Title: Klra17 (Killer cell lectin-like receptor, subfamily A, member 17), Mus musculus [Q9JMA4]

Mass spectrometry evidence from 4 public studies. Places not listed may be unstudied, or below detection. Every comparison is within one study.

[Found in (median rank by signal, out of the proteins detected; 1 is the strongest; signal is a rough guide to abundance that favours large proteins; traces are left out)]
  Hoxb8-derived neutrophils — #1100 of 3900 (1 study)
  bone marrow neutrophils — #1500 of 3400 (1 study)
  lung neutrophils — #1900 of 3800 (1 study)
  blood myeloid cells — #3700 of 6000 (1 study)

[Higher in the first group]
  Hoxb8-immortalized myeloid progenitors from C57BL/6 mice differentiated into macrophages in culture | CCDC134 knockout vs control sgRen | 1.9-fold (n=4)
  neutrophils differentiated from mouse Hoxb8 cells for 4 days vs mouse Hoxb8 cell-derived progenitors, before differentiation | day 4 neutrophils vs day 0 progenitors, control cells | quantified only in d4 control (n=3)